# SEC63, Translocation protein SEC63 homolog, Homo sapiens [Q9UGP8] (entries 1 to 233 of 935)

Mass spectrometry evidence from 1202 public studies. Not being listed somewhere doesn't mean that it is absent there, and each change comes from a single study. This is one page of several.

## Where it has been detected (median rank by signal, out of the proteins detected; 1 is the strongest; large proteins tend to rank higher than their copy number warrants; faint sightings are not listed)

THP-1 macrophages (Homo sapiens with Vaccinia virus)	#220 of 7200 (1 study)
D283 Med cells	#320 of 9600 (1 study)
SU.86.86 cells	#290 of 7900 (1 study)
Huh7 cells (Homo sapiens with MERS coronavirus)	#390 of 6900 (1 study)
NCI-H929 cells	#440 of 8500 (1 study)
NCI-H1568 cells	#430 of 7200 (1 study)
stem cell-derived cerebral organoids	#390 of 5600 (1 study)
proximal tubular epithelial cells	#430 of 6400 (1 study)
KYSE-270 cells	#510 of 8300 (1 study)
fibroblasts (Homo sapiens with Human betaherpesvirus 5)	#460 of 6900 (1 study)
cultured breast cell line	#470 of 6900 (1 study)
bladder cancer cell lines	#400 of 4900 (1 study)
COR-L24 cells	#550 of 8500 (1 study)
TT cells	#540 of 8100 (1 study)
head and neck squamous cell carcinoma tumor	#570 of 9200 (1 study)
Hs 578T cells	#460 of 5800 (1 study)
iPSC-derived cardioids	#420 of 4600 (1 study)
N/TERT-1 keratinocytes	#520 of 6900 (1 study)
Huh7 cells (Homo sapiens with SARS coronavirus)	#510 of 6500 (1 study)
naive pluripotent stem cells	#440 of 4300 (1 study)
hepatic stellate cells	#540 of 6400 (1 study)
1321N1 cells	#740 of 11000 (1 study)
retinal pigment epithelium	#620 of 7100 (1 study)
HFFF-TERT fibroblasts (Homo sapiens with Human betaherpesvirus 5)	#620 of 7000 (2 studies, 480 to 770)
osteosarcoma cells	#660 of 7100 (1 study)
circulating osteoprogenitor cells	#420 of 2900 (1 study)
glioma stem cells	#670 of 7000 (3 studies, 660 to 1600)
GSC456 glioblastoma stem cells	#680 of 7000 (1 study)
cultured cancer cells	#750 of 8300 (1 study)
fibroblasts (Homo sapiens with Murine respirovirus)	#700 of 7300 (1 study)
giant cell tumor of bone cells	#700 of 7000 (1 study)
KBM-7 cells	#730 of 7500 (1 study)
A673 cells	#660 of 5900 (2 studies, 360 to 960)
293T cells (Homo sapiens with Severe acute respiratory syndrome coronavirus 2)	#760 of 7600 (1 study)
mesangial cells	#720 of 6800 (1 study)
fibroblasts (Homo sapiens with human cytomegalovirus)	#720 of 6600 (1 study)
JHOC-5 cells	#730 of 6900 (2 studies, 80 to 1400)
OV231 cells	#760 of 7200 (1 study)
induced hepatocytes	#700 of 5900 (1 study)
TEX cells	#760 of 6800 (1 study)
NALM-6 cells	#840 of 8100 (1 study)
HFFF-TERT fibroblasts	#780 of 6900 (2 studies, 670 to 890)
HFFF-TERT fibroblasts (Homo sapiens with Vaccinia virus)	#790 of 6900 (2 studies, 690 to 880)
T-ALL cells	#830 of 7500 (1 study)
Flp-In T-REx 293 cells	#870 of 8300 (1 study)
SK-N-BE(2) cells	#770 of 6600 (2 studies, 710 to 840)
MKL-1 cells (Homo sapiens with Merkel cell polyomavirus)	#600 of 3900 (1 study)
HFF-1 cells (Homo sapiens with Human betaherpesvirus 5)	#680 of 5100 (1 study)
Huh7 cells (Homo sapiens with Severe acute respiratory syndrome coronavirus 2)	#740 of 5900 (2 studies, 510 to 970)
Ewing sarcoma xenograft tumors (Homo sapiens with Mus musculus)	#720 of 5600 (1 study)
MDA-MB-468 cells	#730 of 5600 (5 studies, 670 to 2200)
urothelial cells (Homo sapiens with BK polyomavirus)	#850 of 7500 (1 study)
BLM cells	#860 of 7700 (1 study)
prostate cancer cells	#830 of 7100 (3 studies, 590 to 1800)
OCI-AML2 cells	#720 of 5200 (2 studies, 510 to 920)
BT-549 cells	#830 of 7000 (3 studies, 800 to 1300)
MKN45 cells	#490 of 2400 (1 study)
osteoblasts	#840 of 7100 (1 study)
kidney tubular epithelial cells	#960 of 9200 (1 study)
OCI-Ly1 cells	#900 of 7900 (1 study)
acute myeloid leukemia cells	#660 of 4300 (1 study)
SNU-423 cells	#820 of 6600 (1 study)
iPSC-derived neuronal cells	#880 of 7600 (1 study)
HFF cells infected with parasites (Toxoplasma gondii with Homo sapiens)	#650 of 4000 (1 study)
NCI-H292 cells	#790 of 6000 (1 study)
urothelial cells	#890 of 7500 (1 study)
fibroblasts	#780 of 5700 (6 studies, 510 to 1400)
lentoid bodies	#960 of 8700 (1 study)
SK-N-BE(2) cells (Homo sapiens with Human alphaherpesvirus 3)	#780 of 5600 (1 study)
pleura	#790 of 5500 (1 study)
THP-1 cells (Homo sapiens with Semliki Forest virus)	#740 of 4900 (1 study)
neuroblastoma cells	#550 of 2700 (2 studies, 310 to 790)
THP-1 macrophages	#730 of 4800 (9 studies, middle half 630 to 930)
UT-7 cells	#820 of 5900 (1 study)
Huh7 cells	#920 of 7200 (11 studies, middle half 510 to 1700)
pancreas	#660 of 3600 (6 studies, 280 to 2100)
MRC-5 cells (Homo sapiens with Simian adenovirus Y25 with Severe acute respiratory syndrome coronavirus 2)	#850 of 5900 (1 study)
HL-60 cells	#810 of 5400 (5 studies, 520 to 1400)
HD-MB03 cells	#730 of 4300 (2 studies, 500 to 950)
NB1 cells	#1000 of 8300 (2 studies, 540 to 1500)
BT-20 cells	#870 of 6000 (2 studies, 620 to 1100)
iPSC-derived neural cells	#1000 of 8300 (1 study)
PLB-985 cells	#860 of 5900 (1 study)
NUGC-4 cells	#540 of 2300 (1 study)
astrocytes (Homo sapiens with Human immunodeficiency virus 1 with Severe acute respiratory syndrome coronavirus 2)	#840 of 5600 (1 study)
valve interstitial cells	#1000 of 7600 (1 study)
ovarian clear cell carcinoma cells	#900 of 6100 (1 study)
hTERT-BJ-5ta fibroblasts	#560 of 2300 (1 study)
myospheres	#580 of 2500 (1 study)
JJN-3 cells	#1100 of 8400 (1 study)
LNCaP cells	#830 of 5000 (8 studies, middle half 690 to 1300)
pericytes	#950 of 6500 (1 study)
urothelial tumoroids	#730 of 3800 (1 study)
oocytes	#520 of 1900 (1 study)
LM2 cells	#1000 of 7400 (1 study)
astrocytes (Homo sapiens with Severe acute respiratory syndrome coronavirus 2)	#890 of 5600 (1 study)
A549-hACE2 cells (Homo sapiens with Severe acute respiratory syndrome coronavirus 2)	#980 of 6700 (1 study)
iPSC-derived endothelial cells	#980 of 6700 (1 study)
MM6 cells	#920 of 5900 (1 study)
A549-hACE2 cells	#980 of 6700 (1 study)
SEM cells	#1100 of 8100 (1 study)
EOL-1 cells	#930 of 5900 (1 study)
liver sinusoidal endothelial cells	#1000 of 6800 (1 study)
LNCaP AI cells	#990 of 6700 (1 study)
SUIT-2.028 cells	#510 of 1700 (1 study)
GAMG cells	#1000 of 7000 (2 studies, 890 to 1100)
BJ fibroblasts	#610 of 2500 (1 study)
bone marrow mesenchymal stem cells	#910 of 5500 (2 studies, 500 to 1300)
PeTa cells	#750 of 3700 (1 study)
HFFF2 cells (Homo sapiens with Human betaherpesvirus 5)	#1000 of 6800 (1 study)
T-REx-293 cells	#1100 of 7100 (2 studies, 990 to 1100)
cancer-associated fibroblasts	#1000 of 6700 (2 studies, 580 to 1500)
pancreatic cancer cells	#990 of 6300 (3 studies, 750 to 2700)
MCF7 and T47D cells	#1100 of 7400 (1 study)
H4 neuroglioma cells	#740 of 3500 (1 study)
Mono-Mac-6 cells	#990 of 6000 (1 study)
SNU-387 cells	#1000 of 6300 (2 studies, 580 to 1500)
Kasumi-1 cells	#930 of 5200 (2 studies, 790 to 1100)
MUTZ-3 cells	#830 of 4200 (1 study)
GP2d cells	#1000 of 6200 (1 study)
THP-1 cells	#860 of 4400 (20 studies, middle half 650 to 1300)
trophectoderm-like cells	#1200 of 8600 (1 study)
293T cells	#960 of 5400 (2 studies, 710 to 1200)
HFFF2 cells	#1100 of 6700 (1 study)
SW1990 cells	#1100 of 7000 (1 study)
WaGa cells (Homo sapiens with Merkel cell polyomavirus)	#850 of 4200 (1 study)
liver spheroids	#810 of 3700 (2 studies, 760 to 850)
MEG-01 cells	#1100 of 7300 (2 studies, 1100 to 1200)
HLE-B3 cells	#900 of 4600 (1 study)
SK-MEL-147 cells	#1200 of 8000 (1 study)
HFFF-TERT fibroblasts (Homo sapiens with human cytomegalovirus)	#1000 of 5800 (1 study)
low-density neutrophils	#770 of 3200 (1 study)
SK-MEL-239 cells	#920 of 4700 (1 study)
HEK293T cells (Homo sapiens with Severe acute respiratory syndrome coronavirus 2)	#980 of 5200 (1 study)
LS180 cells	#1400 of 11000 (1 study)
BPH1 cells	#540 of 1600 (1 study)
placenta barrier model	#1100 of 7000 (1 study)
Hep3B2.1-7 cells	#1100 of 6600 (1 study)
ME-1 cells	#1000 of 5800 (1 study)
gastric cancer cell lines	#1200 of 7500 (1 study)
WM239A cells	#1200 of 7200 (1 study)
exocrine pancreas parenchyma	#1100 of 5900 (1 study)
HMy2.C1R cells	#1200 of 7700 (1 study)
SW1463 cells	#1300 of 8600 (1 study)
bone marrow stromal stem cells	#850 of 3700 (1 study)
TIG-3 cells	#1100 of 6700 (1 study)
pericytes (Homo sapiens with Human immunodeficiency virus 1 with Severe acute respiratory syndrome coronavirus 2)	#1100 of 6500 (1 study)
AML cells	#1100 of 5800 (4 studies, 1000 to 1200)
enteroids	#1100 of 6300 (1 study)
metastatic pancreatic ductal adenocarcinoma tumor	#1200 of 7000 (1 study)
bone marrow plasma cells	#1000 of 4900 (2 studies, 780 to 1200)
HFE145 cells	#700 of 2400 (1 study)
differentiated neural progenitor cells	#1100 of 5900 (1 study)
EA.hy926 cells	#1300 of 7900 (2 studies, 550 to 2000)
iPSC-derived cardiac cells	#1200 of 6800 (1 study)
renal proximal tubular epithelial cells (Homo sapiens with BK polyomavirus)	#1300 of 7500 (1 study)
3D bone model	#840 of 3300 (1 study)
RPMI-8226 cells	#1100 of 6200 (2 studies, 1000 to 1200)
embryonic stem cells	#1200 of 7100 (6 studies, 750 to 1500)
HEL92.1.7 cells	#1100 of 5800 (1 study)
ML-2 cells	#1100 of 5800 (1 study)
MRC-5 cells	#1000 of 4700 (2 studies, 930 to 1100)
renal proximal tubular epithelial cells	#1300 of 7500 (1 study)
THP-1 cells (Homo sapiens with Mycobacterium marinum)	#810 of 3100 (1 study)
KG-1a cells	#1100 of 6000 (1 study)
PEO1 cells	#1200 of 6300 (1 study)
OECM-1 cells	#1200 of 6700 (1 study)
HaCaT cells (Homo sapiens with Human alphaherpesvirus 1)	#1100 of 5800 (1 study)
pericytes (Homo sapiens with Severe acute respiratory syndrome coronavirus 2)	#1200 of 6500 (1 study)
Panc-1 cells	#1200 of 6200 (6 studies, 210 to 1600)
pluripotent stem cells	#1100 of 5600 (1 study)
CHLA-266 cells	#790 of 2700 (1 study)
DKFZ-BT66 cells	#1100 of 5700 (1 study)
OCI-AML5 cells	#1200 of 5900 (1 study)
induced pluripotent stem cells	#1300 of 7200 (19 studies, middle half 920 to 1500)
lung microvascular endothelial cells	#1000 of 4600 (1 study)
CuFi-5 cells	#920 of 3700 (1 study)
craniopharyngioma	#920 of 3600 (1 study)
OVCAR-3 cells	#1400 of 8700 (2 studies, 910 to 1900)
cytotrophoblast progenitor cells	#820 of 2900 (1 study)
PSN1 cells	#1500 of 8900 (1 study)
HSMM-C3 cells	#990 of 4100 (1 study)
Calu-3 cells	#1300 of 7400 (2 studies, 790 to 1900)
dermal fibroblasts	#1200 of 5700 (9 studies, middle half 760 to 1400)
trophectoderm stem cells	#850 of 3000 (1 study)
SUM159PT cells	#1200 of 5600 (5 studies, 660 to 2300)
Tig120 fibroblasts	#920 of 3500 (1 study)
RH36 cells	#1000 of 4300 (1 study)
iPSC-derived neurons	#1300 of 6800 (6 studies, 570 to 2000)
PL-21 cells	#1200 of 5700 (1 study)
Expi293F cells	#920 of 3400 (1 study)
SIG-M5 cells	#1200 of 5800 (1 study)
RD cells (Homo sapiens with Enterovirus A71)	#810 of 2600 (1 study)
HEK293 cells	#1200 of 5900 (48 studies, middle half 970 to 1600)
H1688 cells	#740 of 2200 (1 study)
HEK293A cells	#1100 of 4400 (1 study)
SET-2 cells	#1200 of 5900 (1 study)
LM3 cells	#1200 of 5300 (1 study)
HBLAK cells	#790 of 2400 (1 study)
primary hepatocytes	#1200 of 5400 (2 studies, 1100 to 1300)
exocrine pancreas	#1200 of 5800 (2 studies, 1000 to 1400)
PNT1A cells	#1200 of 5300 (1 study)
LX-2 cells	#1400 of 7300 (2 studies, 1300 to 1500)
skin fibroblasts	#1000 of 4100 (9 studies, middle half 860 to 1400)
hepatocytes	#960 of 3500 (7 studies, 560 to 1400)
SKOV3-IP1 cells	#1300 of 6300 (1 study)
granulosa cells	#1000 of 4000 (4 studies, 590 to 1800)
glioblastoma stem cells	#880 of 2900 (2 studies, 430 to 1300)
RT-112 cells	#830 of 2600 (1 study)
HaCaT cells	#1200 of 5800 (5 studies, 1200 to 2200)
urothelial tumor cells	#1000 of 3700 (1 study)
SK-MEL-28 cells	#1400 of 7000 (2 studies, 1300 to 1500)
synovial fibroblasts	#1300 of 6000 (1 study)
CD4+ T cells	#1400 of 7700 (2 studies, 500 to 2400)
MOLM-13 cells	#1100 of 4800 (4 studies, 800 to 1600)
sperm	#1200 of 5000 (5 studies, 810 to 1600)
HUVEC	#1300 of 6500 (5 studies, 700 to 1900)
glioblastoma cells	#1300 of 6400 (5 studies, 1100 to 2100)
HepAD38 cells	#1100 of 4400 (1 study)
RC-K8 cells	#1500 of 7800 (1 study)
1411H cells	#760 of 2100 (1 study)
Calu-3 cells (Homo sapiens with Severe acute respiratory syndrome coronavirus 2)	#1400 of 7400 (4 studies, 830 to 2200)
Caco-2 cells (Homo sapiens with Severe acute respiratory syndrome coronavirus 2)	#1200 of 5100 (4 studies, 1100 to 1500)
testis	#1000 of 3900 (2 studies, 690 to 1400)
K029A cells	#1400 of 6600 (1 study)
SKM-1 cells	#1300 of 6000 (1 study)
HPAF-II cells	#1200 of 4900 (1 study)
cardiac microtissue	#970 of 3300 (1 study)
bone marrow mesenchymal stromal cells	#1200 of 4800 (2 studies, 1100 to 1300)
SaOS-2 cells	#1200 of 5400 (2 studies, 730 to 1800)
HAP1 cells	#1400 of 7100 (11 studies, middle half 950 to 2200)
RD cells	#1500 of 7700 (2 studies, 1100 to 1900)
MCF10A cells	#1300 of 5600 (9 studies, middle half 1200 to 1600)